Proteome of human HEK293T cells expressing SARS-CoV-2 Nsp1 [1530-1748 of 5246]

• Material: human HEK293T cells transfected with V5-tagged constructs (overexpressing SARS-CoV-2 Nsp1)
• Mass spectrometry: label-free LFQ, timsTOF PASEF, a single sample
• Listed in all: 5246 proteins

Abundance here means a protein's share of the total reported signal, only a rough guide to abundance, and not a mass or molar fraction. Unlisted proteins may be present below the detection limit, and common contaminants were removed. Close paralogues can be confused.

| gene | description | amount (%) |
| --- | --- | --- |
| RUVBL2 | RuvB-like 2 | 0.014 |
| PQBP1 | Polyglutamine-binding protein 1 | 0.014 |
| UFD1 | Ubiquitin recognition factor in ER-associated degradation protein 1 | 0.014 |
| TRIM25 | E3 ubiquitin/ISG15 ligase TRIM25 | 0.014 |
| VRK1 | Serine/threonine-protein kinase VRK1 | 0.014 |
| GDI1 | Rab GDP dissociation inhibitor alpha | 0.014 |
| HMGB3 | High mobility group protein B3 | 0.014 |
| UGGT1 | UDP-glucose:glycoprotein glucosyltransferase 1 | 0.014 |
| TSPAN6 | Tetraspanin-6 | 0.014 |
| PPP6R3 | Serine/threonine-protein phosphatase 6 regulatory subunit 3 | 0.014 |
| PDLIM1 | PDZ and LIM domain protein 1 | 0.014 |
| BYSL | Bystin | 0.014 |
| RRBP1 | Ribosome-binding protein 1 | 0.014 |
| USP24 | Ubiquitin carboxyl-terminal hydrolase 24 | 0.014 |
| DEK | Protein DEK | 0.014 |
| QRICH1 | Transcriptional regulator QRICH1 | 0.014 |
| EEA1 | Early endosome antigen 1 | 0.014 |
| GLYR1 | Cytokine-like nuclear factor N-PAC | 0.014 |
| SPCS2 | Signal peptidase complex subunit 2 | 0.014 |
| SUPV3L1 | ATP-dependent RNA helicase SUPV3L1, mitochondrial | 0.014 |
| GOLGA3 | Golgin subfamily A member 3 | 0.014 |
| RPA2 | Replication protein A 32 kDa subunit | 0.014 |
| IPO8 | Importin-8 | 0.014 |
| COPZ1 | Coatomer subunit zeta-1 | 0.014 |
| PPAN | Suppressor of SWI4 1 homolog | 0.014 |
| DHX36 | ATP-dependent DNA/RNA helicase DHX36 | 0.014 |
| PRKAB1 | 5'-AMP-activated protein kinase subunit beta-1 | 0.014 |
| NRBP1 | Nuclear receptor-binding protein | 0.014 |
| PEPD | Xaa-Pro dipeptidase | 0.014 |
| FOXC1 | Forkhead box protein C1 | 0.014 |
| WDR75 | WD repeat-containing protein 75 | 0.014 |
| NDUFB7 | NADH dehydrogenase [ubiquinone] 1 beta subcomplex subunit 7 | 0.014 |
| ZC3H13 | Zinc finger CCCH domain-containing protein 13 | 0.014 |
| ATE1 | Arginyl-tRNA--protein transferase 1 | 0.014 |
| DDAH1 | N(G),N(G)-dimethylarginine dimethylaminohydrolase 1 | 0.014 |
| HEBP2 | Heme-binding protein 2 | 0.014 |
| GSTM3 | Glutathione S-transferase Mu 3 | 0.014 |
| HGH1 | Protein HGH1 homolog | 0.014 |
| KDM4B | Lysine-specific demethylase 4B | 0.014 |
| PDHX | Pyruvate dehydrogenase protein X component, mitochondrial | 0.014 |
| RAB5B | Ras-related protein Rab-5B | 0.014 |
| UAP1 | UDP-N-acetylhexosamine pyrophosphorylase | 0.014 |
| PRCC | Proline-rich protein PRCC | 0.014 |
| TTN | Titin | 0.014 |
| GBE1 | 1,4-alpha-glucan-branching enzyme | 0.014 |
| KIF2C | Kinesin-like protein KIF2C | 0.014 |
| SRSF11 | Serine/arginine-rich splicing factor 11 | 0.014 |
| MAP2K2 | Dual specificity mitogen-activated protein kinase kinase 2 | 0.014 |
| CDK4 | Cyclin-dependent kinase 4 | 0.014 |
| SEC24C | Protein transport protein Sec24C | 0.014 |
| NAA25 | N-alpha-acetyltransferase 25, NatB auxiliary subunit | 0.014 |
| SCAF4 | SR-related and CTD-associated factor 4 | 0.014 |
| IRF2BP2 | Interferon regulatory factor 2-binding protein 2 | 0.014 |
| SLC4A7 | Sodium bicarbonate cotransporter 3 | 0.014 |
| PHF3 | PHD finger protein 3 | 0.014 |
| DNAAF5 | Dynein axonemal assembly factor 5 | 0.014 |
| DBR1 | Lariat debranching enzyme | 0.014 |
| CTH | Cystathionine gamma-lyase | 0.014 |
| GOLIM4 | Golgi integral membrane protein 4 | 0.014 |
| CORO1C | Coronin-1C | 0.014 |
| POLR2C | DNA-directed RNA polymerase II subunit RPB3 | 0.014 |
| ESF1 | ESF1 homolog | 0.014 |
| RPL36AL/RPL36A | Ribosomal protein eL42-like | 0.014 |
| DRG1 | Developmentally-regulated GTP-binding protein 1 | 0.014 |
| NUP42 | Nucleoporin NUP42 | 0.014 |
| LPCAT1 | Lysophosphatidylcholine acyltransferase 1 | 0.014 |
| HNRNPLL | Heterogeneous nuclear ribonucleoprotein L-like | 0.014 |
| KIF2A | Kinesin-like protein KIF2A | 0.014 |
| TXNRD2 | Thioredoxin reductase 2, mitochondrial | 0.014 |
| BZW2 | eIF5-mimic protein 1 | 0.014 |
| USP48 | Ubiquitin carboxyl-terminal hydrolase 48 | 0.014 |
| TTC1 | Tetratricopeptide repeat protein 1 | 0.014 |
| PCYOX1 | Prenylcysteine oxidase 1 | 0.013 |
| NCBP1 | Nuclear cap-binding protein subunit 1 | 0.013 |
| AIP | AH receptor-interacting protein | 0.013 |
| UBFD1 | Ubiquitin domain-containing protein UBFD1 | 0.013 |
| TRA2A | Transformer-2 protein homolog alpha | 0.013 |
| TOR1AIP2 | Torsin-1A-interacting protein 2 | 0.013 |
| POFUT1 | GDP-fucose protein O-fucosyltransferase 1 | 0.013 |
| NDUFS5 | NADH dehydrogenase [ubiquinone] iron-sulfur protein 5 | 0.013 |
| HEBP1 | Heme-binding protein 1 | 0.013 |
| LIG3 | DNA ligase 3 | 0.013 |
| TBL1XR1 | F-box-like/WD repeat-containing protein TBL1XR1 | 0.013 |
| RPS6KA3 | Ribosomal protein S6 kinase alpha-3 | 0.013 |
| SGF29 | SAGA-associated factor 29 | 0.013 |
| ZC3H7B | Zinc finger CCCH domain-containing protein 7B | 0.013 |
| MRPS5 | Small ribosomal subunit protein uS5m | 0.013 |
| SLC35A3 | UDP-N-acetylglucosamine transporter | 0.013 |
| CLTB | Clathrin light chain B | 0.013 |
| EFHD2/EFHD1 | EF-hand domain-containing protein D2 | 0.013 |
| TUBB1 | Tubulin beta-1 chain | 0.013 |
| ASCC2 | Activating signal cointegrator 1 complex subunit 2 | 0.013 |
| MRPL1 | Large ribosomal subunit protein uL1m | 0.013 |
| MRPL9 | Large ribosomal subunit protein bL9m | 0.013 |
| EPB41L3 | Band 4.1-like protein 3 | 0.013 |
| WDR3 | WD repeat-containing protein 3 | 0.013 |
| UFL1 | E3 UFM1-protein ligase 1 | 0.013 |
| CGGBP1 | CGG triplet repeat-binding protein 1 | 0.013 |
| CCNT1 | Cyclin-T1 | 0.013 |
| SCRN1 | Secernin-1 | 0.013 |
| GABPA | GA-binding protein alpha chain | 0.013 |
| MAEA | E3 ubiquitin-protein transferase MAEA | 0.013 |
| LCLAT1 | Lysocardiolipin acyltransferase 1 | 0.013 |
| TUBGCP2 | Gamma-tubulin complex component 2 | 0.013 |
| RRP8 | Ribosomal RNA-processing protein 8 | 0.013 |
| HDHD3 | Haloacid dehalogenase-like hydrolase domain-containing protein 3 | 0.013 |
| LARS2 | Leucine--tRNA ligase, mitochondrial | 0.013 |
| DAXX | Death domain-associated protein 6 | 0.013 |
| XPO7 | Exportin-7 | 0.013 |
| ERGIC1 | Endoplasmic reticulum-Golgi intermediate compartment protein 1 | 0.013 |
| DNAJA3 | DnaJ homolog subfamily A member 3, mitochondrial | 0.013 |
| LIMA1 | LIM domain and actin-binding protein 1 | 0.013 |
| KCTD12 | BTB/POZ domain-containing protein KCTD12 | 0.013 |
| NSA2 | Ribosome biogenesis protein NSA2 homolog | 0.013 |
| NUP210 | Nuclear pore membrane glycoprotein 210 | 0.013 |
| TPP1 | Tripeptidyl-peptidase 1 | 0.013 |
| ATP6V1B2 | V-type proton ATPase subunit B, brain isoform | 0.013 |
| FKBP5 | Peptidyl-prolyl cis-trans isomerase FKBP5 | 0.013 |
| STRN | Striatin | 0.013 |
| NDUFC2/NDUFC2-KCTD14 | NADH dehydrogenase [ubiquinone] 1 subunit C2 | 0.013 |
| RMDN3 | Regulator of microtubule dynamics protein 3 | 0.013 |
| FXR1 | RNA-binding protein FXR1 | 0.013 |
| BEND3 | BEN domain-containing protein 3 | 0.013 |
| KYAT3 | Kynurenine--oxoglutarate transaminase 3 | 0.013 |
| GLDC | Glycine dehydrogenase (decarboxylating), mitochondrial | 0.013 |
| GMPPB | Mannose-1-phosphate guanylyltransferase catalytic subunit beta | 0.013 |
| HBS1L | HBS1-like protein | 0.013 |
| PNPT1 | Polyribonucleotide nucleotidyltransferase 1, mitochondrial | 0.013 |
| INTS9 | Integrator complex subunit 9 | 0.013 |
| SERPINB6 | Serpin B6 | 0.013 |
| SCRIB | Protein scribble homolog | 0.013 |
| STX8 | Syntaxin-8 | 0.013 |
| TXNL1 | Thioredoxin-like protein 1 | 0.013 |
| BRD4 | Bromodomain-containing protein 4 | 0.013 |
| CYB5B | Cytochrome b5 type B | 0.013 |
| PPP1R8 | Nuclear inhibitor of protein phosphatase 1 | 0.013 |
| TRMT1 | tRNA (guanine(26)-N(2))-dimethyltransferase | 0.013 |
| PTRHD1 | Putative peptidyl-tRNA hydrolase PTRHD1 | 0.013 |
| RBM12 | RNA-binding protein 12 | 0.013 |
| MRPL15 | Large ribosomal subunit protein uL15m | 0.013 |
| SMARCE1 | SWI/SNF-related matrix-associated actin-dependent regulator of chromatin subfamily E member 1 | 0.013 |
| NUDCD1 | NudC domain-containing protein 1 | 0.013 |
| SKIC3 | Superkiller complex protein 3 | 0.013 |
| IMPA1 | Inositol monophosphatase 1 | 0.013 |
| MRPS2 | Small ribosomal subunit protein uS2m | 0.013 |
| DCAF7 | DDB1- and CUL4-associated factor 7 | 0.013 |
| EHD1 | EH domain-containing protein 1 | 0.013 |
| CHD3 | Chromodomain-helicase-DNA-binding protein 3 | 0.013 |
| KDM1A | Lysine-specific histone demethylase 1A | 0.013 |
| SIX1 | Homeobox protein SIX1 | 0.013 |
| TMEM126A | Transmembrane protein 126A | 0.013 |
| ARL1 | ADP-ribosylation factor-like protein 1 | 0.013 |
| CYP51A1 | Lanosterol 14-alpha demethylase | 0.013 |
| RBL1 | Retinoblastoma-like protein 1 | 0.013 |
| OXA1L | Mitochondrial inner membrane protein OXA1L | 0.013 |
| RRM1 | Ribonucleoside-diphosphate reductase large subunit | 0.013 |
| SPAG7 | Sperm-associated antigen 7 | 0.013 |
| LARP4B | La-related protein 4B | 0.013 |
| CUTA | Protein CutA | 0.013 |
| PIP4K2B | Phosphatidylinositol 5-phosphate 4-kinase type-2 beta | 0.013 |
| JAK1 | Tyrosine-protein kinase JAK1 | 0.013 |
| PAK2 | Serine/threonine-protein kinase PAK 2 | 0.013 |
| P3H1 | Prolyl 3-hydroxylase 1 | 0.013 |
| PFDN6 | Prefoldin subunit 6 | 0.013 |
| NRDC | Nardilysin | 0.013 |
| UBQLN2 | Ubiquilin-2 | 0.013 |
| UBQLN1 | Ubiquilin-1 | 0.013 |
| ARHGAP1 | Rho GTPase-activating protein 1 | 0.013 |
| MBNL1 | Muscleblind-like protein 1 | 0.013 |
| ADPRS | ADP-ribosylhydrolase ARH3 | 0.013 |
| GEMIN6 | Gem-associated protein 6 | 0.013 |
| IRF2BP1 | Interferon regulatory factor 2-binding protein 1 | 0.013 |
| CYFIP1 | Cytoplasmic FMR1-interacting protein 1 | 0.013 |
| PRR14L | Protein PRR14L | 0.013 |
| CPT2 | Carnitine O-palmitoyltransferase 2, mitochondrial | 0.012 |
| PEA15 | Astrocytic phosphoprotein PEA-15 | 0.012 |
| EBNA1BP2 | Probable rRNA-processing protein EBP2 | 0.012 |
| PCNP | PEST proteolytic signal-containing nuclear protein | 0.012 |
| YME1L1 | ATP-dependent zinc metalloprotease YME1L1 | 0.012 |
| CEP170 | Centrosomal protein of 170 kDa | 0.012 |
| HAUS1 | HAUS augmin-like complex subunit 1 | 0.012 |
| FAM98B | Protein FAM98B | 0.012 |
| SDF4 | 45 kDa calcium-binding protein | 0.012 |
| NFXL1 | NF-X1-type zinc finger protein NFXL1 | 0.012 |
| ZNF638 | Zinc finger protein 638 | 0.012 |
| STAMBPL1 | AMSH-like protease | 0.012 |
| CAT | Catalase | 0.012 |
| TM9SF2 | Transmembrane 9 superfamily member 2 | 0.012 |
| PSMG4 | Proteasome assembly chaperone 4 | 0.012 |
| WDR1 | WD repeat-containing protein 1 | 0.012 |
| RO60 | RNA-binding protein RO60 | 0.012 |
| CUL3 | Cullin-3 | 0.012 |
| CLN6 | Ceroid-lipofuscinosis neuronal protein 6 | 0.012 |
| CRYGD | Gamma-crystallin D | 0.012 |
| PSMG2 | Proteasome assembly chaperone 2 | 0.012 |
| SLTM | SAFB-like transcription modulator | 0.012 |
| LSM7 | U6 snRNA-associated Sm-like protein LSm7 | 0.012 |
| DHODH | Dihydroorotate dehydrogenase (quinone), mitochondrial | 0.012 |
| FKBP8 | Peptidyl-prolyl cis-trans isomerase FKBP8 | 0.012 |
| RPL26L1 | Ribosomal protein uL24-like | 0.012 |
| TUBG1/TUBG2 | Tubulin gamma-1 chain | 0.012 |
| PDCD6 | Programmed cell death protein 6 | 0.012 |
| HAT1 | Histone acetyltransferase type B catalytic subunit | 0.012 |
| EIF2A | Eukaryotic translation initiation factor 2A | 0.012 |
| DCUN1D5 | DCN1-like protein 5 | 0.012 |
| HDGFL2 | Hepatoma-derived growth factor-related protein 2 | 0.012 |
| PMPCA | Mitochondrial-processing peptidase subunit alpha | 0.012 |
| HEATR1 | HEAT repeat-containing protein 1 | 0.012 |
| MRPS23 | Small ribosomal subunit protein mS23 | 0.012 |
| MRPS18B | Small ribosomal subunit protein mS40 | 0.012 |
| PPP6R1 | Serine/threonine-protein phosphatase 6 regulatory subunit 1 | 0.012 |
| OSBPL8 | Oxysterol-binding protein-related protein 8 | 0.012 |
| TSR1 | Pre-rRNA-processing protein TSR1 homolog | 0.012 |
| GSK3A | Glycogen synthase kinase-3 alpha | 0.012 |
| PPM1F | Protein phosphatase 1F | 0.012 |
| DHX37 | Probable ATP-dependent RNA helicase DHX37 | 0.012 |
| MRPL4 | Large ribosomal subunit protein uL4m | 0.012 |
| COX5B | Cytochrome c oxidase subunit 5B, mitochondrial | 0.012 |
| SFXN4 | Sideroflexin-4 | 0.012 |